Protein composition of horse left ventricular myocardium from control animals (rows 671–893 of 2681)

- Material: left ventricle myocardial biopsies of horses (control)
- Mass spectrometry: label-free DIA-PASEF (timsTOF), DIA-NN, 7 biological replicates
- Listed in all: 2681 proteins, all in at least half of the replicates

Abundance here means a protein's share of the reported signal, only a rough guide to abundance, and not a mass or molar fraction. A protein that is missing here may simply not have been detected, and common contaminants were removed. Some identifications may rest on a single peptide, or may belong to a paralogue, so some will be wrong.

HK1 (Isoform of A0A5F5PLX4, hexokinase): 160 ppm; INHCA (Isoform of A0A5F5PPA5, Transferrin): 160 ppm; ACADL (Isoform of A0A9L0QWV0, Long-chain specific acyl-CoA dehydrogenase, mitochondrial): 160 ppm; SOD3 (Isoform of A0A9L0SUY6, Superoxide dismutase): 160 ppm; NUDT2 (Isoform of F6ZSS7, Nudix hydrolase 2): 160 ppm; SLC25A12 (Isoform of F6Z6J3, Solute carrier family 25 member 12): 160 ppm; MTHFD1 (Isoform of A0A9L0SVF2, Methylenetetrahydrofolate dehydrogenase, cyclohydrolase and formyltetrahydrofolate synthetase 1): 160 ppm; TACO1 (Translational activator of cytochrome c oxidase I): 160 ppm; SND1 (Isoform of F6PZ47, Staphylococcal nuclease domain-containing protein): 160 ppm; TUBB3 (Tubulin beta chain): 160 ppm; RPS12 (40S ribosomal protein S12): 160 ppm; HNRNPD (Heterogeneous nuclear ribonucleoprotein D): 160 ppm; FAM184A (Isoform of A0A3Q2H260, Family with sequence similarity 184 member A): 160 ppm; RPS8 (40S ribosomal protein S8): 160 ppm; CTBP1 (C-terminal binding protein 1): 160 ppm; ARMT1 (Isoform of F6UY34, Sugar phosphate phosphatase): 160 ppm; PSMD6 (Proteasome 26S subunit, non-ATPase 6): 150 ppm; GDA (Guanine deaminase): 150 ppm; PTGES2 (Isoform of F6YH64, Prostaglandin E synthase 2): 150 ppm; PPP1R14C (Isoform of A0A9L0S131, Protein phosphatase 1 regulatory subunit 14): 150 ppm; EIF3I (Eukaryotic translation initiation factor 3 subunit I): 150 ppm; TMLHE (Isoform of A0A9L0SGV2, Trimethyllysine hydroxylase, epsilon): 150 ppm; MFAP5 (Isoform of A0A3Q2IA64, Microfibril associated protein 5): 150 ppm.
QRSL1 (Isoform of A0A9L0SLP3, Glutaminyl-tRNA amidotransferase subunit QRSL1): 150 ppm; SYNCRIP (Synaptotagmin binding cytoplasmic RNA interacting protein): 150 ppm; ECHDC3 (Enoyl-CoA hydratase domain containing 3): 150 ppm; ADISSP (Isoform of F6Q0K8, Adipose-secreted signaling protein): 150 ppm; MAP4 (Microtubule-associated protein): 150 ppm; DCN (Decorin): 150 ppm; MCTS1 (Malignant T-cell-amplified sequence): 150 ppm; COL4A2 (Isoform of F6Q0M8, Collagen type IV alpha 2 chain): 150 ppm; ENPP5 (Ectonucleotide pyrophosphatase/phosphodiesterase family member 5): 150 ppm, detected in 4 of 7; RAB5B (RAB5B, member RAS onco family): 150 ppm; UBE3A (Isoform of A0A9L0TDY6, Ubiquitin-protein ligase E3A): 150 ppm; PABPC4 (Isoform of F6Z154, Polyadenylate-binding protein): 150 ppm; MRPL58 (Mitochondrial ribosomal protein L58): 150 ppm; HNRNPDL (Isoform of A0A3Q2LIC8, Heteroous nuclear ribonucleoprotein D like): 150 ppm; NT5C1A (5'-nucleotidase, cytosolic IA): 150 ppm; MRPS30 (Isoform of F6WZL8, Mitochondrial ribosomal protein S30): 150 ppm, detected in 6 of 7; DCTN1 (Isoform of A0A9L0T9N5, Dynactin subunit 1): 150 ppm; TUBB (Isoform of F7E0H3, Tubulin beta class I): 150 ppm; IBA57 (Iron-sulfur cluster assembly factor IBA57): 150 ppm; APEH (Isoform of A0A9L0T0T0, Acylamino-acid-releasing enzyme): 150 ppm; PA2G4 (Proliferation-associated 2G4): 150 ppm; LOC100057212 (Isoform of A0A3Q2I9E3, NADP-dependent oxidoreductase domain-containing protein): 150 ppm, detected in 6 of 7; PANK4 (4'-phosphopantetheine phosphatase): 150 ppm.
LOC100062369 (Enoyl reductase (ER) domain-containing protein): 150 ppm; XIRP1 (Xin actin binding repeat containing 1): 150 ppm; DHCR7 (7-dehydrocholesterol reductase): 150 ppm; SH3BGRL (SH3 domain-binding glutamic acid-rich-like protein): 150 ppm; NUP188 (Nucleoporin 188): 140 ppm; HSD17B8 (Hydroxysteroid 17-beta dehydrogenase 8): 140 ppm; CSF1 (Isoform of F6SXC4, Colony stimulating factor 1): 140 ppm; LYPLAL1 (Lysophospholipase like 1): 140 ppm; RAB33B (Isoform of F7DEB6, RAB33B, member RAS onco family): 140 ppm, detected in 5 of 7; ADPRS (ADP-ribosylserine hydrolase): 140 ppm; EPRS1 (Glutamyl-prolyl-tRNA synthetase 1): 140 ppm; RBPMS (Isoform of A0A3Q2GU43, RNA binding protein, mRNA processing factor): 140 ppm; LOC100051065 (Carboxylic ester hydrolase): 140 ppm; AGT (Isoform of F6W4R2, Angiotensinogen): 140 ppm; LOC100059239 (C4a anaphylatoxin): 140 ppm; MYH9 (Isoform of A0A3Q2IBX2, Myosin heavy chain 9): 140 ppm; MT-ND5 (NADH-ubiquinone oxidoreductase chain 5): 140 ppm; PPP2R2A (Isoform of F6UHP9, Serine/threonine-protein phosphatase 2A 55 kDa regulatory subunit B): 140 ppm; HSCB (Isoform of A0A9L0RZU4, HscB mitochondrial iron-sulfur cluster cochaperone): 140 ppm; RBM3 (Isoform of A0A9L0TE13, RNA binding motif protein 3): 140 ppm; GUK1 (Isoform of A0A3Q2GWY9, guanylate kinase): 140 ppm; TATDN1 (Isoform of F7B773, TatD DNase domain containing 1): 140 ppm; LOC100050992 (Isoform of A0A3Q2HQV6, Carboxylic ester hydrolase): 140 ppm, detected in 4 of 7.
UBA3 (NEDD8-activating enzyme E1 catalytic subunit): 140 ppm; RPS19 (Isoform of A0A5F5PLG3, Small ribosomal subunit protein eS19): 140 ppm; CBR4 (Carbonyl reductase 4): 140 ppm; TKT (Isoform of A0A9L0SW60, Transketolase): 140 ppm; NCEH1 (Isoform of A0A9L0TJC2, Neutral cholesterol ester hydrolase 1): 140 ppm; MET (Hepatocyte growth factor receptor): 140 ppm, detected in 4 of 7; WARS2 (Isoform of F6YDJ3, Tryptophanyl tRNA synthetase 2, mitochondrial): 140 ppm, detected in 6 of 7; UBA1 (Ubiquitin like modifier activating enzyme 1): 140 ppm; RAD23A (UV excision repair protein RAD23): 140 ppm; POFUT1 (Protein O-fucosyltransferase 1): 140 ppm; SCRN3 (Secernin 3): 140 ppm; COX7A2 (Cytochrome c oxidase subunit 7A2): 140 ppm; NIF3L1 (NGG1 interacting factor 3 like 1): 130 ppm; SMYD1 (SET and MYND domain containing 1): 130 ppm; GART (Trifunctional purine biosynthetic protein adenosine-3): 130 ppm; RHOA (Ras homolog family member A): 130 ppm; NAXD (Isoform of A0A9L0TIJ1, NAD(P)HX dehydratase): 130 ppm; LRPPRC (Isoform of F6YN63, Leucine rich pentatricopeptide repeat containing): 130 ppm; PLN (Cardiac phospholamban): 130 ppm; CPOX (Coproporphyrinogen oxidase): 130 ppm; PFN2 (Profilin): 130 ppm; LRPAP1 (LDL receptor related protein associated protein 1): 130 ppm; SEC13 (Isoform of A0A9L0SB37, SEC13 homolog, nuclear pore and COPII coat complex component): 130 ppm.
VWA3B (Isoform of A0A9L0RMR4, von Willebrand factor A domain containing 3B): 130 ppm; PCYT2 (Isoform of F6QCD9, ethanolamine-phosphate cytidylyltransferase): 130 ppm; ATOSA (Isoform of A0A3Q2IA87, Atos homolog A): 130 ppm; HNRNPH1 (Isoform of A0A3Q2H1V4, Heteroous nuclear ribonucleoprotein H1): 130 ppm; CSDC2 (Cold shock domain containing C2): 130 ppm; SMS (Isoform of A0A9L0R8D9, Spermine synthase): 130 ppm; COPS8 (Isoform of A0A9L0TJ98, COP9 signalosome subunit 8): 130 ppm, detected in 6 of 7; CRIP1 (Cysteine rich protein 1): 130 ppm; TXNDC5 (Isoform of F7CZH3, Thioredoxin domain containing 5): 130 ppm; HYI (Putative hydroxypyruvate isomerase): 130 ppm; CASQ2 (Calsequestrin): 130 ppm; B2M (Beta-2-microglobulin): 130 ppm; NES (Nestin): 130 ppm; HNRNPU (Heteroous nuclear ribonucleoprotein U): 130 ppm; NADK2 (Isoform of A0A3Q2GYY5, NAD(+) kinase): 130 ppm; MYH10 (Isoform of A0A9L0SC87, Myosin heavy chain 10): 130 ppm; GMPR (Isoform of A0A9L0RU19, Guanosine monophosphate reductase): 130 ppm; AFM (Afamin): 130 ppm; TBCA (Isoform of F6XV30, Tubulin-specific chaperone A): 130 ppm; FAH (Isoform of A0A9L0TDU3, Fumarylacetoacetate hydrolase): 130 ppm; VAPA (Isoform of A0A3Q2H6V0, VAMP associated protein A): 130 ppm; OCIAD2 (OCIA domain containing 2): 130 ppm; HOOK3 (Hook microtubule tethering protein 3): 130 ppm.
PLS3 (Isoform of A0A3Q2ICA0, Plastin 3): 130 ppm; SERPINB6 (Isoform of A0A9L0SEM8, Serpin family B member 6): 120 ppm; HNRNPA1 (Isoform of F6YZ44, Heteroous nuclear ribonucleoprotein A1): 120 ppm; FASN (Isoform of F7DDN1, Fatty acid synthase): 120 ppm, detected in 6 of 7; CHCHD3 (Isoform of A0A3Q2IFZ3, Coiled-coil-helix-coiled-coil-helix domain containing 3): 120 ppm; PTRHD1 (Isoform of F6QFM8, Peptidyl-tRNA hydrolase domain containing 1): 120 ppm; CLPP (ATP-dependent Clp protease proteolytic subunit): 120 ppm; G6PC1 (Isoform of F7CY60, Amine oxidase): 120 ppm; RAB1B (Isoform of A0A9L0SHZ8, RAB1B, member RAS oncogene family): 120 ppm; BLMH (Bleomycin hydrolase): 120 ppm; PSMD11 (Isoform of F7C5G3, Proteasome 26S subunit, non-ATPase 11): 120 ppm; NIPSNAP1 (Isoform of A0A9L0RRL8, Nipsnap homolog 1): 120 ppm; MRPL12 (Mitochondrial ribosomal protein L12): 120 ppm; MLH3 (MutL homolog 3): 120 ppm; NT5E (5'-nucleotidase): 120 ppm; PSMB3 (Proteasome 20S subunit beta 3): 120 ppm; ME2 (Malic enzyme 2): 120 ppm; NIT1 (Nitrilase 1): 120 ppm; LANCL1 (LanC like glutathione S-transferase 1): 120 ppm; ILF3 (Isoform of F6QJC7, Interleukin enhancer binding factor 3): 120 ppm; EIF4H (Isoform of A0A9L0RKW5, Eukaryotic translation initiation factor 4H): 120 ppm; RPS10 (Isoform of A0A9L0SJ19, Ribosomal protein S10): 120 ppm; CTSC (dipeptidyl-peptidase I): 120 ppm.
NID2 (Isoform of F6VYL1, Nidogen 2): 120 ppm; PURA (Isoform of A0A9L0R161, Purine rich element binding protein A): 120 ppm; NAPG (Isoform of A0A9L0TM43, NSF attachment protein gamma): 120 ppm; COL4A1 (Isoform of A0A9L0SYP8, Collagen type IV alpha 1 chain): 120 ppm; NUCB1 (Nucleobindin 1): 120 ppm; FHL3 (Four and a half LIM domains 3): 120 ppm; FLNB (Filamin B): 120 ppm; COQ5 (2-methoxy-6-polyprenyl-1,4-benzoquinol methylase, mitochondrial): 120 ppm; YWHAZ (Isoform of A0A9L0SRR1, Tyrosine 3-monooxygenase/tryptophan 5-monooxygenase activation protein zeta): 120 ppm; GBA3 (Glucosylceramidase beta 3): 120 ppm, detected in 6 of 7; VPS8 (Isoform of A0A9L0R767, VPS8 subunit of CORVET complex): 120 ppm; TPP1 (Isoform of F6TJX5, Tripeptidyl peptidase 1): 120 ppm; A0A9L0SF58 (ATP synthase membrane subunit 6.8PL): 120 ppm; PTPN11 (Isoform of A0A9L0TMN9, Protein tyrosine phosphatase non-receptor type 11): 120 ppm; GNPDA1 (Glucosamine-6-phosphate deaminase 1): 120 ppm; RGN (Isoform of A0A9L0TQU8, Regucalcin): 120 ppm; ACAD8 (Isoform of F6ZTZ5, Acyl-CoA dehydrogenase family member 8): 120 ppm; C2 (Complement C2): 120 ppm; SEPTIN11 (Septin): 120 ppm; SNCA (Isoform of A0A3Q2HXE8, Alpha-synuclein): 120 ppm; NDUFB3 (Isoform of F6UVC1, NADH:ubiquinone oxidoreductase subunit B3): 120 ppm; MRPL24 (Mitochondrial ribosomal protein L24): 110 ppm, detected in 6 of 7; AK3 (GTP:AMP phosphotransferase AK3, mitochondrial): 110 ppm.
RPS7 (40S ribosomal protein S7): 110 ppm; DSTN (Destrin, actin depolymerizing factor): 110 ppm; LMAN1 (Isoform of F6WCE5, Lectin, mannose binding 1): 110 ppm, detected in 5 of 7; GAA (Isoform of F6W5W1, Alpha glucosidase): 110 ppm; NARS1 (asparagine--tRNA ligase): 110 ppm; ISCA2 (Isoform of A0A3Q2GX06, Iron-sulfur cluster assembly 2): 110 ppm; S100A10 (Isoform of A0A9L0TBL5, S100 calcium binding protein A10): 110 ppm; TPPP3 (Tubulin polymerization promoting protein family member 3): 110 ppm; MSRB2 (Isoform of F6SG40, Peptide-methionine (R)-S-oxide reductase): 110 ppm; RPSA (Ribosomal protein SA): 110 ppm; PIN1 (Isoform of A0A9L0SFZ6, Peptidyl-prolyl cis-trans isomerase): 110 ppm; TSTD3 (Sulfurtransferase): 110 ppm; PRELP (Proline and arginine rich end leucine rich repeat protein): 110 ppm; HSP90B1 (Isoform of A0A9L0T291, Heat shock protein 90 beta family member 1): 110 ppm; SRSF3 (Isoform of A0A9L0T1R6, Uncharacterized protein): 110 ppm; ZYX (Isoform of F7DZB2, Zyxin): 110 ppm; TARS2 (threonine--tRNA ligase): 110 ppm, detected in 5 of 7; NT5DC3 (Isoform of A0A9L0SYN9, 5'-nucleotidase domain containing 3): 110 ppm; HIGD1A (HIG1 hypoxia inducible domain family member 1A): 110 ppm; DMRT2 (Doublesex and mab-3 related transcription factor 2): 110 ppm; HOMER1 (Isoform of F7AFV9, Homer scaffold protein 1): 110 ppm; PSMD9 (26S proteasome non-ATPase regulatory subunit 9): 110 ppm; AFG3L2 (AFG3 like matrix AAA peptidase subunit 2): 110 ppm.
PFKL (Phosphofructokinase, liver type): 110 ppm; NUDT16 (Isoform of A0A9L0TS77, Nudix hydrolase 16): 110 ppm; AUH (Isoform of A0A9L0SFD0, AU RNA binding methylglutaconyl-CoA hydratase): 110 ppm; ITIH1 (Inter-alpha-trypsin inhibitor heavy chain 1): 110 ppm; ANP32A (Isoform of A0A3Q2HNB9, Uncharacterized protein): 110 ppm; CCT5 (T-complex protein 1 subunit epsilon): 110 ppm; ACSM5 (AMP-dependent synthetase/ligase domain-containing protein): 110 ppm; CST3 (Cystatin C): 110 ppm; FIS1 (Mitochondrial fission 1 protein): 110 ppm; ACP1 (Isoform of F6RLF4, Acid phosphatase 1): 110 ppm; SUOX (Isoform of A0A9L0RRY7, Sulfite oxidase): 110 ppm; NSFL1C (Isoform of F7E2S8, NSFL1 cofactor): 110 ppm; VPS35 (Vacuolar protein sorting-associated protein 35): 110 ppm; ENOPH1 (Isoform of A0A9L0RGH0, Enolase-phosphatase 1): 110 ppm; SEPTIN8 (Isoform of A0A3Q2HEY8, Septin 8): 110 ppm; SCRN1 (Secernin 1): 110 ppm; GCLC (Glutamate--cysteine ligase): 110 ppm; PDP1 (Isoform of A0A5F5PN82, Pyruvate dehydrogenase phosphatase catalytic subunit 1): 110 ppm; IMPDH2 (Inosine monophosphate dehydrogenase 2): 110 ppm; PRPS2 (Isoform of F6XCZ2, Phosphoribosyl pyrophosphate synthetase 2): 110 ppm; FECH (Ferrochelatase): 110 ppm, detected in 6 of 7; FAM185A (Isoform of A0A9L0SYA9, Family with sequence similarity 185 member A): 110 ppm; RTCB (Isoform of A0A9L0TGP9, RNA 2',3'-cyclic phosphate and 5'-OH ligase): 110 ppm.
MYOM3 (Myomesin 3): 110 ppm; GMPPA (GDP-mannose pyrophosphorylase A): 110 ppm; NDUFAF5 (Isoform of F7BWH1, NADH:ubiquinone oxidoreductase complex assembly factor 5): 100 ppm; PLEC (Isoform of A0A9L0RSR0, Plectin): 100 ppm; NMNAT3 (Isoform of F6WRJ5, Nicotinamide nucleotide adenylyltransferase 3): 100 ppm; FAM151B (Family with sequence similarity 151 member B): 100 ppm; CSRP1 (Isoform of A0A9L0SM87, Cysteine and glycine rich protein 1): 100 ppm; PSAP (Isoform of F6YQM5, Prosaposin): 100 ppm; NAA15 (N-alpha-acetyltransferase 15, NatA auxiliary subunit): 100 ppm; KCNH1 (Potassium voltage-gated channel subfamily H member 1): 100 ppm; EFCAB11 (Isoform of A0A9L0TA53, EF-hand calcium binding domain 11): 100 ppm; LOC100059021 (Large ribosomal subunit protein uL11): 100 ppm; PFDN1 (Uncharacterized protein): 100 ppm; RPS4 (Small ribosomal subunit protein eS4): 100 ppm; TLN1 (Talin 1): 100 ppm; EPN2 (Isoform of A0A3Q2IB78, Epsin 2): 100 ppm.